## At1g06640 (1-aminocyclopropane-1-carboxylate oxidase homolog 2) in Arabidopsis thaliana [Q9C5K7]

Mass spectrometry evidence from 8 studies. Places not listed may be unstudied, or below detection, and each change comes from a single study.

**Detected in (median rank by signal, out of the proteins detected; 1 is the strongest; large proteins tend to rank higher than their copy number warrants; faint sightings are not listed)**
  root: #2400 of 6200 (4 studies, 1400 to 5400)
  seedling: #3500 of 6000 (2 studies, 3400 to 3500)
  whole plant: #5500 of 8400 (2 studies, 4200 to 6700)

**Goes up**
  roots of 14-day-old Arabidopsis thaliana seedlings grown on MS Gelzan plates; proUBQ10::sfGFP-MfnG (OMY-producing) vs wild type: 1.6× (n=3)
  Arabidopsis thaliana Col-0 plants; nitrogen starvation vs control with nitrogen: 4.6× (n=4)
  Arabidopsis thaliana plants; nitrogen starvation vs control with nitrogen, in atg5 knockout: 4.7× (n=4)
  Arabidopsis thaliana plants; nitrogen starvation vs control with nitrogen, in atg7 knockout: 3.6× (n=4)
  Arabidopsis thaliana plants; nitrogen starvation vs control with nitrogen, in atg8 nine-gene mutant: 4.1× (n=4)